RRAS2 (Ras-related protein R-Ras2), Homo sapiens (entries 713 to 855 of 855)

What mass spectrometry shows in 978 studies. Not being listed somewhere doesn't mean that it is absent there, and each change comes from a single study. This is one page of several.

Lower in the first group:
• adrenal gland tissue from children; adrenocortical tumour vs normal adrenal tissue: 2.8x (n=32)
• primary B cells isolated from human peripheral blood and cultured; EBV infection (2 days) vs uninfected: 1.9x (n=3)
• primary B cells isolated from human peripheral blood and cultured; EBV infection (4 days) vs uninfected: 1.8x (n=3)
• primary B cells isolated from human peripheral blood and cultured; EBV infection (7 days) vs uninfected: 1.9x (n=3)
• primary B cells isolated from human peripheral blood and cultured; EBV infection (14 days) vs uninfected: 1.7x (n=3)
• primary B cells isolated from human peripheral blood and cultured; EBV infection (28 days) vs uninfected: 1.4x (n=3)
• surgically resected breast tissue from patients with triple-negative breast cancer; triple-negative breast tumor vs matched adjacent non-tumor tissue: 3.3x (n=9)
• human BT474 breast cancer cells; 20 µM E2 vs untreated: 1.5x (n=4)
• human cerebral organoids derived from stem cells; day 25 vs day 0 of differentiation: 2x (n=4)
• human cerebral organoids derived from stem cells; day 43 vs day 0 of differentiation: 2.2x (n=4)
• human cerebral organoids derived from stem cells; day 70 vs day 0 of differentiation: 2.1x (n=4)
• human cerebral organoids derived from stem cells; day 120 vs day 0 of differentiation: 1.8x (n=4)
• extracellular vesicles isolated from the interstitium of human colon tissue; colon tumour vs non-tumour mucosa: 1.9x (n=10)
• embryoid bodies differentiated from human hi12 iPSCs vs human hi12 induced pluripotent stem cells; embryoid bodies vs iPSCs: 1.6x (n=3)
• human HCT116 colorectal cancer cells; CSC-enriched spheroids in serum-free 3D culture vs adherent parental cells in serum-containing medium: 3.2x (n=3)
• human HEK293T cells; MARCHF6 knockout vs non-targeting control: 1.4x (n=3)
• human Hep3B hepatoma cells with endogenous PNPLA3 (HiBiT-tagged); PNPLA3-I148M vs wild-type PNPLA3: 1.4x (n=8)
• human HFF-1 foreskin fibroblasts; HCMV infection (72 h) vs mock, in wild-type cells: 1.5x (n=4)
• human HFF-1 foreskin fibroblasts; HCMV infection (72 h) vs mock, in ZAP knockout cells: 1.7x (n=4)
• human HFFF-TERT fibroblasts, cell-surface glycoprotein enrichment; vaccinia virus infection (18 h) vs mock: 1.9x (n=2)
• human HT-1080 fibrosarcoma cells; miR-940 overexpression vs control pre-miR transfection: 1.8x (n=4)
• ileal biopsies from patients with Crohn's disease; ulcer edge vs paired non-involved tissue: 1.6x (n=8)
• H9 human embryonic stem cells differentiating into induced neurons by NGN2 induction; day 2 vs day 0 of neuronal differentiation: 1.6x (n=2)
• H9 human embryonic stem cells differentiating into induced neurons by NGN2 induction; day 4 vs day 0 of neuronal differentiation: 2.2x (n=2)
• H9 human embryonic stem cells differentiating into induced neurons by NGN2 induction; day 6 vs day 0 of neuronal differentiation: 3.1x (n=2)
• H9 human embryonic stem cells differentiating into induced neurons by NGN2 induction; day 8 vs day 0 of neuronal differentiation: 3.1x (n=2); this study has 2 more such comparisons
• human iPSC-derived NGN2-induced glial-free excitatory neurons (igNeurons) differentiated from iPSCs; 9 days of differentiation vs undifferentiated iPSCs: 1.7x (n=3)
• human iPSC-derived cells carrying doxycycline-inducible NGN2, cultured feeder-free; day 7 of neuronal induction vs undifferentiated iPSCs: 2.4x (n=3)
• human iPSC-derived cells carrying doxycycline-inducible NGN2, cultured feeder-free; day 14 of neuronal induction vs undifferentiated iPSCs: 1.7x (n=3)
• human induced pluripotent stem cells 201B7 vs human dermal fibroblasts HDF1388 in culture; iPSC 201B7 vs parental dermal fibroblasts: 7.2x (n=3)
• infrarenal abdominal aorta tissue from human adults; aneurysm tissue without thrombus vs control aorta: 5.1x (n=5)
• human iPSC-derived endothelial cells vs human induced pluripotent stem cells; iPSC-derived endothelial cells (day 21) vs undifferentiated iPSCs: 2.4x (n=3)
• human KOLF2.1J iPSCs differentiated into neurons in culture; day 3 of neuronal differentiation vs undifferentiated iPSCs: 1.8x (n=5)
• human KOLF2.1J iPSCs differentiated into neurons in culture; day 7 of neuronal differentiation vs undifferentiated iPSCs: 2.2x (n=5)
• human KOLF2.1J iPSCs differentiated into neurons in culture; day 10 of neuronal differentiation vs undifferentiated iPSCs: 2.1x (n=5)
• human KOLF2.1J iPSCs differentiated into neurons in culture; day 14 of neuronal differentiation vs undifferentiated iPSCs: 2.2x (n=5)
• human KOLF2.1J iPSCs differentiated into neurons in culture; day 21 of neuronal differentiation vs undifferentiated iPSCs: 1.8x (n=5)
• human NGN3-inducible iPSC-derived neurons (NGN3m line) differentiated in culture; day 3 vs day 0 of doxycycline-induced NGN3 differentiation: 1.5x (n=3)
• human NGN3-inducible iPSC-derived neurons (NGN3m line) differentiated in culture; day 5 vs day 0 of doxycycline-induced NGN3 differentiation: 1.9x (n=3)
• human Ff-I01 iPSCs differentiated into hepatocyte-like cells in 2D culture; day 4 of differentiation vs day 0 iPSCs: 1.9x (n=2)
• lysosomes isolated by Lyso-IP from human K562 CRISPRi cells (total lysosomal extract); ATP6V1E1 knockdown vs non-targeting control: 1.4x (n=3)
• human LNCaP prostate cancer cells vs human RWPE-1 benign prostate epithelial cells; LNCaP prostate cancer cells vs benign RWPE-1 cells, both in MEM: 1.7x (n=3)
• lung tissue of non-small cell lung cancer patients; lung tumor vs normal tumor-adjacent tissue: 2.8x (n=25)
• primary human myotubes differentiated in culture from skeletal muscle myoblasts in serum-free medium; IGF1 supplementation vs none, day 7 of differentiation: 1.8x (n=4)
• primary human myotubes differentiated in culture from skeletal muscle myoblasts in serum-free medium; IGF1 supplementation vs none, day 8 of differentiation: 1.5x (n=4)
• primary human myotubes differentiated in culture from skeletal muscle myoblasts in serum-free medium; IGF1 supplementation vs none, day 9 of differentiation: 2x (n=4)
• primary human myotubes differentiated in culture from skeletal muscle myoblasts in serum-free medium; IGF1 supplementation vs none, day 10 of differentiation: 1.7x (n=4)
• 3D neural stem cell spheroids derived from human SBAD2 iPSCs by neural induction vs human SBAD2 induced pluripotent stem cells; day 21 neural stem cells vs day 0 iPSCs: 2.3x (n=5)
• human OCI-Ly8 diffuse large B cell lymphoma cells; DOT1L inhibitor vs DMSO: 1.6x (n=4)
• formalin-fixed paraffin-embedded pancreas tissue from people; acinar cell carcinoma vs normal: 2x (n=9)
• human PC3 prostate cancer cells vs human RWPE-1 benign prostate epithelial cells; PC3 prostate cancer cells vs benign RWPE-1 cells, both in MEM: 2x (n=3)
• in vitro differentiated human SGBS adipocytes; 10 µM TBBPS vs DMSO (4 days): 1.5x (n=4)
• in vitro differentiated human SGBS adipocytes; 10 µM TBBPS vs DMSO (8 days): 1.7x (n=4)
• in vitro differentiated human SGBS adipocytes; 10 µM TCBPS vs DMSO (8 days): 1.7x (n=4)
• human SH-SY5Y neuroblastoma cells; differentiated vs undifferentiated, wild type: 1.8x (n=3)
• human pluripotent stem cells differentiating into cerebral organoids; 4 days vs 0 min of differentiation: 1.4x (n=4)
• human pluripotent stem cells differentiating into cerebral organoids; 8 days vs 0 min of differentiation: 1.6x (n=4)
• chromatin fraction of human U2OS ARH3 knockout cells; olaparib vs DMSO, both ARH3 knockout with 90 min H2O2: 1.9x (n=4)
• urine of people in living kidney transplantation; recipients 4 weeks after transplantation vs donors before transplantation: 2x (n=23)
• urine of people in living kidney transplantation; recipients 1 year after transplantation vs donors before transplantation: 2.4x (n=4)

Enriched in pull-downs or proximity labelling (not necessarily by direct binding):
• anti-HA immunoprecipitates from human ARPE19 cells with doxycycline-inducible CLN3-HA; CLN3-HA pull-down in complete medium vs control pull-down: 3.5x (n=3)
• anti-HA immunoprecipitates from human ARPE19 cells with doxycycline-inducible CLN3-HA; CLN3-HA pull-down under starvation vs control pull-down: 3.5x (n=3)
• streptavidin pull-downs of BioID-labelled proteins from human Flp-In T-REx 293 cells; UXT BioID vs EGFP BioID, starvation: 3.1x (n=3)
• anti-FLAG pull-downs from human HaCaT keratinocytes expressing FLAG-tagged dengue virus envelope protein; wild-type envelope pull-down vs control pull-down: 3.4x (n=3)
• anti-FLAG pull-downs from human HaCaT keratinocytes expressing FLAG-tagged dengue virus envelope protein; E273T envelope pull-down vs control pull-down: 5.6x (n=3)
• acyl-biotin exchange streptavidin pull-downs from human HEK293 cells; hydroxylamine-treated (S-palmitoylated protein enrichment) vs no hydroxylamine control: quantified only in hydroxylamine (n=4)
• anti-FLAG pull-downs from human HEK293 cells; PKA C alpha W197R pull-down vs negative control: quantified only in PKA Ca W197R (n=2)
• probe-labelled, click-enriched proteins from human HEK293T cells overexpressing ZDHHC15; ZDHHC15(Y184G) vs wild-type ZDHHC15, both labelled with 20-cPr probe: 2.2x (n=4)
• acyl-biotin exchange pull-downs from human HEK293T cells; with hydroxylamine vs without hydroxylamine: 100x (n=2)
• click chemistry streptavidin pull-downs (hydroxylamine eluted) from human HEK293T cells; alk-16 labelling vs DMSO, both hydroxylamine eluted: quantified only in alk-16 (n=3)
• Af1521 macrodomain pull-downs from human HEK293T cells expressing YFP-PARP14 vs empty control-bead pull-downs from human HEK293T cells expressing YFP-PARP14; Af1521 beads vs empty beads, with wild-type PARP14 expressed: 2.3x (n=5, technical repeats)
• Af1521 macrodomain pull-downs from human HEK293T cells expressing YFP-PARP14 vs empty control-bead pull-downs from human HEK293T cells expressing YFP-PARP14; Af1521 beads vs empty beads, with macrodomain 1 mutant PARP14 expressed: 2.3x (n=5, technical repeats)
• anti-FLAG pull-downs from human HEK293T cells transiently transfected with 3xFLAG-TMEM106B; wild-type FLAG-TMEM106B pull-down vs negative control: 2.9x (n=3)
• anti-FLAG pull-downs from human HEK293T cells transiently transfected with 3xFLAG-TMEM106B; FLAG-TMEM106B K3A/K14A pull-down vs negative control: 3.2x (n=3)
• anti-FLAG pull-downs from human HEK293T cells transiently transfected with 3xFLAG-TMEM106B; FLAG-TMEM106B C61S/C64S pull-down vs negative control: 2.8x (n=3)
• anti-HA pull-downs from human HEK293T AIFM1 knockout cells; AIFM1-HA pull-down vs mock: quantified only in AIFM1-HA (n=4)
• anti-His magnetic bead pull-downs from lysates of human Huh7 cells; His-VHHp62 pull-down vs beads without VHHp62: 2.9x (n=3)
• anti-FLAG pull-downs from human Huh7 cells expressing FLAG-tagged dengue virus envelope protein; wild-type envelope pull-down vs control pull-down: 10x (n=3)
• anti-FLAG pull-downs from human Huh7 cells expressing FLAG-tagged dengue virus envelope protein; E273T envelope pull-down vs control pull-down: 9.5x (n=3)
• acyl-biotin exchange pull-downs from human umbilical vein endothelial cells (HUVEC); hydroxylamine-treated vs no-hydroxylamine control, oleic acid-treated cells: quantified only in OA +HA (n=2)
• StcE E447D mucin pull-downs from human K562 leukemia cell lysate vs human K562 leukemia cell lysate; StcE E447D pull-down vs unenriched lysate: 33x (n=3)
• streptavidin pull-downs of biotinylated proteins from human MRC-5/hTERT lung fibroblasts expressing TurboID fusions; IFNAR1-TurboID vs Lyn11-GFP-TurboID, both with IFN-α2 for 20 min: 4.8x (n=3)
• streptavidin pull-downs of biotinylated proteins from human MRC-5/hTERT lung fibroblasts expressing TurboID fusions; IRF9-TurboID vs TurboID-GFP, both with IFN-α2 for 20 min: 7.6x (n=3)
• streptavidin pull-downs of biotinylated proteins from human MRC-5/hTERT lung fibroblasts expressing TurboID fusions; STAT1-TurboID vs TurboID-GFP, both with IFN-α2 for 20 min: 12x (n=3)
• streptavidin pull-downs of biotinylated proteins from human MRC-5/hTERT lung fibroblasts expressing TurboID fusions; STAT1-TurboID vs TurboID-GFP, both with IFN-α2 for 120 min: 3.8x (n=3)
• probe-labelled, click-enriched proteins from human PANC-1 cells overexpressing ZDHHC15; ZDHHC15(Y184G) vs wild-type ZDHHC15, both labelled with 20-cPr probe: quantified only in Y184G mutant (n=4)
• probe-labelled, click-enriched proteins from human PANC-1 cells overexpressing ZDHHC20; ZDHHC20(Y181G) vs wild-type ZDHHC20, both labelled with 18-Bz probe: 2.5x (n=4)
• StcE E447D mucin pull-downs from human SK-BR-3 breast cancer cell lysate vs human SK-BR-3 breast cancer cell lysate; StcE E447D pull-down vs unenriched lysate: 33x (n=3)
• anti-GFP pull-downs from human U2OS cells; GFP-VPS4a pull-down vs GFP control pull-down: 3.7x (n=3)

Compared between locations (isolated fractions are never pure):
• Homo sapiens; primary adipocytes vs stromal vascular fraction: 4x higher (n=7)
• Homo sapiens; cancer-associated fibroblasts vs cancer cell lines: 1.9x higher (n=3)
• Homo sapiens cardiac progenitor cells extracellular vesicles; P1 subpopulation vs unfractionated bulk sEVs: 2.3x higher (n=4)
• Homo sapiens cardiac progenitor cells extracellular vesicles; P3 subpopulation vs unfractionated bulk sEVs: 1.9x lower (n=4)
• small extracellular vesicles from human cardiac progenitor cell cultures, SEC-separated; P1 vs P2 subpopulation: 2.2x higher (n=4)
• small extracellular vesicles from human cardiac progenitor cell cultures, SEC-separated; P3 vs P2 subpopulation: 2.7x lower (n=4)
• FACS-sorted T cell populations from peripheral blood of healthy adult volunteers; MAIT cells vs non-MAIT CD3+ T cells: 2.3x higher (n=3)
• FACS-sorted T cell populations from peripheral blood of healthy adult volunteers; MAIT cells vs non-MAIT CD8+ T cells: 2.5x higher (n=3)
• Homo sapiens CD4+ T cells; membrane/organelle fraction vs cytosol, resting cells: 3.1x higher (n=3)
• cortical brain tissue of healthy adult humans; isolated cerebral vessels vs bulk cortical tissue: 2.3x higher (n=4)
• Homo sapiens foreskin fibroblasts; nuclear vs cytoplasmic fraction, mock-infected: 3.6x higher (n=3)
• Homo sapiens HBMEC/ciB cells; plasma membrane vs crude membrane in HBMEC/ciB cells: 1.6x higher (n=3)
• Homo sapiens hCMEC/D3 cells; plasma membrane vs crude membrane in hCMEC/D3 cells: 1.7x higher (n=3)
• human HEK293T cells expressing cleavable epitope-tagged SEC61b; microsomes vs cell lysate: 1.5x higher (n=3)
• Homo sapiens; hepatic stellate cells vs hepatocytes: 2.3x higher (n=3)
• Homo sapiens; HepG2 cells vs PH5CH hepatocytes: 2.2x lower (n=3)
• Homo sapiens; HT-29 cells vs iPSCs: 2.3x lower (n=3)
• Homo sapiens; HUVECs vs iPSCs: 2.1x lower (n=3)
• Homo sapiens; hiPS cells vs HEK293 cells, both carrying inducible KRAB-dCas9: 3.4x higher (n=3)
• Homo sapiens iPSC-derived cortical neurons; neurites vs somata, wild-type ZNF804A: 2.1x higher (n=5)
• extracellular vesicles from conditioned medium of human Jurkat cells; 30,000 g pellet vs 10,000 g pellet: 1.6x higher (n=3)
• extracellular vesicles from conditioned medium of human Jurkat cells; 100,000 g pellet vs 10,000 g pellet: 2.5x higher (n=3)
• sorted cells of the IDH1-mutant astrocytoma-derived line LGG275 after growth factor withdrawal; CD44-negative GLAST-negative oligodendrocyte-like cells vs CD44-positive GLAST-positive astrocyte-like cells: 1.9x lower (n=3)
• laser-microdissected formalin-fixed paraffin-embedded lung sections from people with idiopathic pulmonary fibrosis; blood vessels vs alveoli: 2.5x higher (n=3)
• serum-free conditioned medium of human MRC5 lung fibroblasts; extracellular vesicle fraction vs soluble factor fraction: quantified only in EV fraction (n=5)
• Homo sapiens; islets vs exocrine tissue, non-pregnant: 2x lower (n=6)
• Homo sapiens; RKO cells vs iPSCs: 2.7x lower (n=3)
• Homo sapiens; SCC-25 cells vs HSC-6 cells: 5x lower (n=3)
• human SW620 colorectal cancer cells; small extracellular vesicles vs cell lysate: 13x higher (n=3)
• human SW620 colorectal cancer cells; large extracellular vesicles vs cell lysate: 17x higher (n=3)
• human SW620 colorectal cancer cells; small membrane-bound remnants vs cell lysate: 4.3x higher (n=3)
• Homo sapiens; fibroblast-like synoviocytes vs mesenchymal stromal cells: 1.9x higher (n=5)
• Homo sapiens trophectoderm stem cells; extracellular vesicles vs whole cell lysate: quantified only in EVs (n=6)
• Homo sapiens; whole adipose tissue vs stromal vascular fraction: 3.2x higher (n=7)

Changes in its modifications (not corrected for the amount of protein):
• K177 acetylation (P62070): human HAP1 cells; HDAC3 knockout with catalytically inactive HDAC3 vs wild type: 1.5x higher (n=3)
• S10 phosphorylation (P62070): human BL-2 Burkitt lymphoma cells; 30 min anti-IgM stimulation vs unstimulated, both with DMSO solvent: 1.4x higher (n=2)
• S186 phosphorylation (P62070): human H1975 lung adenocarcinoma cells; osimertinib-resistant AZR3 vs sensitive parental, both treated with 50 nM osimertinib for 1 h: 1.8x lower (n=3)
• S186 phosphorylation (P62070): left ventricle myocardium of adult humans; advanced heart failure vs non-failing control: 1.9x higher (n=8)
• S186 phosphorylation (P62070): human Jurkat T cells; activation for 6 h vs unstimulated: 2.2x higher (n=3)
• S186 phosphorylation (P62070): human retinal pigment epithelial cells; USP7 inhibitor (2 h) vs untreated: 1.4x lower (n=3)
• S186 phosphorylation (P62070): human retinal pigment epithelial cells; USP7 inhibitor (4 h) vs untreated: 1.7x lower (n=2)
• S186 phosphorylation (P62070): human RPE-1 retinal pigment epithelial cells; DYRK1A(WT)-SFB overexpression vs parental: 1.7x higher (n=4)
• S186 phosphorylation (P62070): human RPE-1 retinal pigment epithelial cells; kinase-dead DYRK1A(K188R)-SFB vs wild-type DYRK1A-SFB overexpression: 1.7x lower (n=4)
• S186 phosphorylation (P62070): differentiated human SGBS adipocytes at day 12; 2 µM rosiglitazone vs solvent control: 2.9x lower (n=4)
• S186 phosphorylation (P62070): differentiated human SGBS adipocytes at day 12 vs human SGBS preadipocytes; differentiated adipocytes (solvent) vs preadipocytes: 7.2x higher (n=4)
• S186 phosphorylation (P62070): human skin-derived mast cells cultured from skin; SCF (8 min) vs untreated: 1.7x higher (n=3)
• S186 phosphorylation (P62070): human skin-derived mast cells cultured from foreskin tissue; SCF (8 min) vs untreated: 1.7x higher (n=3)
• S186 phosphorylation (P62070): human pluripotent stem cells differentiating into cerebral organoids; 4 days vs 0 min of differentiation: 3.1x lower (n=4)
• S186 phosphorylation (P62070): human pluripotent stem cells differentiating into cerebral organoids; 8 days vs 0 min of differentiation: 2.8x lower (n=4)
• S186 phosphorylation (P62070): human U251 glioblastoma cells; 10 µM L41 (72 h) vs untreated: 2.6x lower (n=4)
• T190 phosphorylation (P62070): human RPE-1 retinal pigment epithelial cells; DYRK1A(WT)-SFB overexpression vs parental: 1.7x higher (n=4)
• T190 phosphorylation (P62070): human RPE-1 retinal pigment epithelial cells; kinase-dead DYRK1A(K188R)-SFB vs wild-type DYRK1A-SFB overexpression: 1.6x lower (n=4)
• T190 phosphorylation (P62070): differentiated human SGBS adipocytes at day 12; 2 µM rosiglitazone vs solvent control: 1.9x lower (n=4)
• T190 phosphorylation (P62070): differentiated human SGBS adipocytes at day 12 vs human SGBS preadipocytes; differentiated adipocytes (solvent) vs preadipocytes: 5.6x higher (n=4)